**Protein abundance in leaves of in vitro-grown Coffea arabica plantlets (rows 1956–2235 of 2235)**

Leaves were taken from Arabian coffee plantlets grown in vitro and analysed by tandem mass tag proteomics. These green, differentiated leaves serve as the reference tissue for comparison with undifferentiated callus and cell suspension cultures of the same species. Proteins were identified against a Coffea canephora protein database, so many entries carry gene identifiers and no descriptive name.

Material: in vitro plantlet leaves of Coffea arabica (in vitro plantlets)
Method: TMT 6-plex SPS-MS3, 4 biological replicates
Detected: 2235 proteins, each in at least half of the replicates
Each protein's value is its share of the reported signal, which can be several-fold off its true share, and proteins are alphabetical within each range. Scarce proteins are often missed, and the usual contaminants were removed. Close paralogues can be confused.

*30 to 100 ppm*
AHA8 (ATPase 8, plasma membrane-type) from Arabidopsis thaliana
AVPL2 (Pyrophosphate-energized membrane proton pump 3) from Arabidopsis thaliana
CDO96745
CDO96920 (E3 ubiquitin-protein ligase UPL3)
CDO97025 (Diaminopimelate decarboxylase 1, chloroplastic)
CDO97165 (NADPH-dependent alkenal/one oxidoreductase, chloroplastic)
CDO97209 (DNA-directed RNA polymerases II, IV and V subunit 3)
CDO97277
CDO97538
CDO97637
CDO97759
CDO97830
CDO97910
CDO98082 (Protein CDI)
CDO98167 (Chaperone protein dnaJ A7A, chloroplastic)
CDO98244 (Heat shock 70 kDa protein 4)
CDO98281 (Glutamyl-tRNA(Gln) amidotransferase subunit A, chloroplastic/mitochondrial)
CDO98334 (Probable 3-hydroxyisobutyrate dehydrogenase-like 1, mitochondrial)
CDO98511 (Inorganic pyrophosphatase TTM1)
CDO98550
CDO98606 (Sucrose synthase 6)
CDO98662 (Probable plastid-lipid-associated protein 8, chloroplastic)
CDO98754
CDO98800 (Importin subunit alpha-1a)
CDO98829 (Multiple organellar RNA editing factor 5, chloroplastic/mitochondrial)
CDO98880 (Probable alanine--tRNA ligase, chloroplastic/mitochondrial)
CDO99115 (Stem-specific protein TSJT1)
CDO99300 (Disease resistance RPP8-like protein 3)
CDO99721 (Homeobox-leucine zipper protein ROC7)
CDO99907
CDO99931 (Exocyst complex component EXO70A1)
CDO99938
CDO99951
CDO99998 (Serine/threonine protein phosphatase 2A regulatory subunit B''beta)
CDP00290
CDP00852
CDP01240 (Cytochrome P450 81Q32)
CDP01307 (Polyadenylate-binding protein 2)
CDP01500 (Peroxidase 17)
CDP01541 (ATP-dependent 6-phosphofructokinase 5, chloroplastic)
CDP01601 (Probable mannitol dehydrogenase)
CDP01639 (Probable inactive receptor kinase RLK902)
CDP01641 (15.7 kDa heat shock protein, peroxisomal)
CDP01682
CDP01774
CDP01916
CDP01938 (Cytochrome P450 84A4)
CDP02123
CDP02169 (Protein transport protein SEC13 homolog B)
CDP02299 (BAG family molecular chaperone regulator 8, chloroplastic)
CDP02315 (Glycine-rich RNA-binding protein 3, mitochondrial)
CDP02347 (Auxin transport protein BIG)
CDP02510 (PI-PLC X domain-containing protein At5g67130)
CDP02681
CDP02710 (Protease Do-like 7)
CDP02731
CDP02833
CDP02968 (60S acidic ribosomal protein P1)
CDP03044 (Pectinesterase inhibitor 7)
CDP03092 (12-oxophytodienoate reductase 3)
CDP03284
CDP03407
CDP03485 (Probable hydroxyacylglutathione hydrolase 2, chloroplastic)
CDP03557
CDP03835 (Methylthioribose kinase)
CDP03936 (40S ribosomal protein S8-1)
CDP04012
CDP04073 (Alanine--glyoxylate aminotransferase 2 homolog 3, mitochondrial)
CDP04351 (Aquaporin PIP2-1)
CDP04353 (Caffeoylshikimate esterase)
CDP04980 (Nascent polypeptide-associated complex subunit alpha-like protein 2)
CDP05316 (21 kDa protein)
CDP05406 (Probable manganese-transporting ATPase PDR2)
CDP05727
CDP05786 (Electron transfer flavoprotein subunit alpha, mitochondrial)
CDP05787 (Protein disulfide isomerase-like 5-4)
CDP05870 (Peptidyl-prolyl cis-trans isomerase CYP37, chloroplastic)
CDP06067 (Ribokinase)
CDP06150 (3-hydroxyisobutyryl-CoA hydrolase-like protein 5)
CDP06255 (Dihydroorotase, mitochondrial)
CDP06599 (ATP-dependent zinc metalloprotease FTSH 8, mitochondrial)
CDP06825
CDP06924
CDP07181
CDP07201 (Nudix hydrolase 3)
CDP07209 (Arabinosyltransferase XEG113)
CDP07438
CDP07451 (V-type proton ATPase subunit a3)
CDP07515
CDP07531 (Protein ESSENTIAL FOR POTEXVIRUS ACCUMULATION 1)
CDP07552 (Chaperonin-like RbcX protein 2, chloroplastic)
CDP07735 (DNA damage-repair/toleration protein DRT100)
CDP07782
CDP07855 (UDP-glycosyltransferase 73C3)
CDP07977 (Protein transport protein Sec24-like CEF)
CDP08119 (2-alkenal reductase (NADP(+)-dependent))
CDP08299
CDP08579
CDP08730
CDP08932 (Tetraspanin-3)
CDP08938 (V-type proton ATPase subunit a1)
CDP09013 (Actin-depolymerizing factor 2)
CDP09026 (UDP-glucuronic acid decarboxylase 6)
CDP09059
CDP09064 (Expansin-A6)
CDP09195
CDP09219 (6-phosphofructo-2-kinase/fructose-2,6-bisphosphatase)
CDP09405 (Heterogeneous nuclear ribonucleoprotein Q)
CDP09574 (DNA gyrase subunit B, chloroplastic/mitochondrial)
CDP09786 (Thaumatin-like protein)
CDP10197
CDP10282 (Probable aldo-keto reductase 2)
CDP10287 (Probable aldo-keto reductase 2)
CDP10379 (NADH--cytochrome b5 reductase 1)
CDP10861 (Eukaryotic translation initiation factor 3 subunit B)
CDP11129
CDP11179 (Glycine-rich RNA-binding protein 2, mitochondrial)
CDP11468 (Transport inhibitor response 1-like protein)
CDP11579 (Probable glutathione S-transferase parC)
CDP11726
CDP12067 (Heat shock protein 83)
CDP12145 (Probable polygalacturonase)
CDP12556 (Protein BOLA2)
CDP12591 (Berberine bridge enzyme-like 21)
CDP13052 (ABC transporter B family member 2)
CDP13169 (Protein EARLY-RESPONSIVE TO DEHYDRATION 7, chloroplastic)
CDP13355
CDP13649 (Probable calcium-binding protein CML21)
CDP14060 (Probable signal peptidase complex subunit 2)
CDP14143
CDP14340 (Histone-lysine N-methyltransferase, H3 lysine-9 specific SUVH1)
CDP14484 (Damage-control phosphatase At2g17340)
CDP14586
CDP14587
CDP14675 (Isocitrate lyase)
CDP14965 (Anamorsin homolog)
CDP15161 (Pectin acetylesterase 2)
CDP15242 (Protein SUPPRESSOR OF QUENCHING 1, chloroplastic)
CDP15561 (DnaJ protein homolog ANJ1)
CDP15577 (Succinate dehydrogenase subunit 6, mitochondrial)
CDP15749 (Long chain acyl-CoA synthetase 8)
CDP16024 (7-deoxyloganetic acid glucosyltransferase)
CDP16169 (D-amino-acid transaminase, chloroplastic)
CDP16326 (4-alpha-glucanotransferase DPE1, chloroplastic/amyloplastic)
CDP16674 (Protoporphyrinogen oxidase, mitochondrial)
CDP16681 (Uclacyanin 1)
CDP16759 (Acetyl-coenzyme A synthetase, chloroplastic/glyoxysomal)
CDP16858 (Alanine--tRNA ligase)
CDP17074 (Vacuolar protein sorting-associated protein 51 homolog)
CDP17087 (DnaJ protein ERDJ3B)
CDP17111
CDP17235 (Importin subunit alpha-2)
CDP17279 (L-type lectin-domain containing receptor kinase IV.2)
CDP17768 (Glutathione S-transferase zeta class)
CDP17842 (Phytochrome-associated serine/threonine-protein phosphatase)
CDP18054 (Probable polyol transporter 6)
CDP18178 (Phosphoribosylglycinamide formyltransferase, chloroplastic)
CDP18251
CDP18573 (Glucosidase 2 subunit beta)
CDP18654
CDP18666
CDP18705
CDP18960
CDP19070 (Protein unc-13 homolog)
CDP19082 (Methionine aminopeptidase 2A)
CDP19301 (Phenylacetaldehyde reductase)
CDP19319 (Polyadenylate-binding protein-interacting protein 8)
CDP19725 (Dihydrolipoyllysine-residue acetyltransferase component 5 of pyruvate dehydrogenase complex, chloroplastic)
CDP19824
CDP19847 (Glutamate dehydrogenase A)
CDP19849 (Nucleolin 2)
CDP19907 (Anthocyanidin reductase ((2S)-flavan-3-ol-forming))
CDP19933
CDP20247 (Probable 2-oxoglutarate-dependent dioxygenase AOP1.2)
CDP21255
CDP21311 (Triacylglycerol lipase OBL1)
CDP21422 (Probable pectinesterase/pectinesterase inhibitor 7)
CDP21610
CDP21749
CDP21820 (Putative UDP-rhamnose:rhamnosyltransferase 1)
CSA (Probable phospholipid hydroperoxide glutathione peroxidase) from Citrus sinensis
ENO1 (Enolase 1, chloroplastic) from Arabidopsis thaliana
FTSZ1 (Cell division protein FtsZ homolog 1, chloroplastic) from Arabidopsis thaliana
GLN2 (Glutamine synthetase, chloroplastic) from Brassica napus
P80503 (Dihydrolipoyl dehydrogenase) from Solanum tuberosum
PAC1 (Proteasome subunit alpha type-4) from Spinacia oleracea
psbB (Photosystem II CP47 reaction center protein) from Chlorokybus atmophyticus
Q43299 (Phosphoenolpyruvate carboxylase) from Amaranthus hypochondriacus
rbcL (Ribulose bisphosphate carboxylase large chain) from Casuarina equisetifolia
rbcL (Ribulose bisphosphate carboxylase large chain) from Lolium perenne
REC2 (Protein REDUCED CHLOROPLAST COVERAGE 2) from Arabidopsis thaliana
SHM4 (Serine hydroxymethyltransferase 4) from Arabidopsis thaliana
TPIP1 (Triosephosphate isomerase, cytosolic) from Petunia hybrida

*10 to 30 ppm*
CAFP (Cell division cycle protein 48 homolog) from Capsicum annuum
CDO96746 (Hexose carrier protein HEX6)
CDO96947
CDO97532
CDO97643 (Pentatricopeptide repeat-containing protein At1g10270)
CDO97733 (Pyrophosphate-energized membrane proton pump 2)
CDO97936 (Ubiquitin carboxyl-terminal hydrolase 6)
CDO97946 (eIF-2-alpha kinase GCN2)
CDO98140
CDO98200 (Acetylornithine aminotransferase, mitochondrial)
CDO98229
CDO98407 (L-Ala-D/L-amino acid epimerase)
CDO98534
CDO99537
CDO99750
CDP00433 (Probable inactive purple acid phosphatase 1)
CDP00559
CDP00799 (Kirola)
CDP02324
CDP02446 (Molybdenum cofactor sulfurase)
CDP03031
CDP03213 (IAA-amino acid hydrolase ILR1-like 1)
CDP03488 (Flowering time control protein FPA)
CDP04148 (Sister chromatid cohesion 1 protein 4)
CDP04412
CDP04997 (Small heat shock protein, chloroplastic)
CDP05951
CDP06641 (Actin-depolymerizing factor 1)
CDP06784
CDP07184
CDP07334 (Glutathione S-transferase PARB)
CDP07530
CDP07879 (Cytochrome P450 71D7)
CDP07882 (Premnaspirodiene oxygenase)
CDP08007
CDP08271 (ATP-dependent zinc metalloprotease FTSH 4, mitochondrial)
CDP08400
CDP08757
CDP09510
CDP09579 (Enoyl-CoA delta isomerase 3)
CDP10285 (Probable aldo-keto reductase 2)
CDP10790
CDP11389
CDP11536
CDP11543
CDP11986 (Probable protein phosphatase 2C 11)
CDP12659
CDP13285 (Small heat shock protein, chloroplastic)
CDP13499 (Probable sugar phosphate/phosphate translocator At2g25520)
CDP13722
CDP13870 (Cytochrome P450 714A1)
CDP13940 (Ribosome biogenesis protein NOP53)
CDP13964
CDP14142 (Nuclear pore complex protein NUP93A)
CDP14218
CDP15269 (Pectinesterase 3)
CDP15399 (Purple acid phosphatase 22)
CDP15620
CDP16585 (Leucine aminopeptidase 2, chloroplastic)
CDP16749
CDP16945 (Dirigent protein 2)
CDP17205
CDP17960 (Branched-chain-amino-acid aminotransferase-like protein 2)
CDP18532
CDP19293
CDP19302
CDP19307 (Phenylacetaldehyde reductase)
CDP19639 (18.5 kDa class I heat shock protein)
GRF11 (14-3-3-like protein GF14 omicron) from Arabidopsis thaliana
P08216 (Malate synthase, glyoxysomal) from Cucumis sativus
PAE1 (Proteasome subunit alpha type-5) from Glycine max
PPA-AT (Bifunctional aspartate aminotransferase and glutamate/aspartate-prephenate aminotransferase) from Petunia hybrida
Q42806 (Pyruvate kinase, cytosolic isozyme) from Glycine max
rbcL (Ribulose bisphosphate carboxylase large chain) from Monarda didyma
RPS15A (Small ribosomal subunit protein uS8) from Daucus carota

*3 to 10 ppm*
CDO97918
CDP06545 (17.5 kDa class I heat shock protein)
CDP11417 (Cellulose synthase A catalytic subunit 6)
CDP11459 (Glutathione transferase GST 23)
CDP13575
CDP19418 (Mitogen-activated protein kinase kinase kinase 5)
CDP20001 (UDP-glycosyltransferase 75D1)
CDP21875
GAPC2 (Glyceraldehyde-3-phosphate dehydrogenase 2, cytosolic) from Zea mays
P25795 (Aldehyde dehydrogenase family 7 member A1) from Pisum sativum
psbB (Photosystem II CP47 reaction center protein) from Angiopteris evecta
SAMS2 (S-adenosylmethionine synthase 2) from Beta vulgaris